# MGAL_10B067506 Complex I-49kD in Mytilus galloprovincialis

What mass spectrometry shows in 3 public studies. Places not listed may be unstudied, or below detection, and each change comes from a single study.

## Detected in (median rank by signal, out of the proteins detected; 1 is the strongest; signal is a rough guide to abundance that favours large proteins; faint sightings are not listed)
oocytes — no. 140 of 2700 (1 study)
gill — no. 450 of 3600 (1 study)
hemocytes — no. 690 of 1100 (1 study)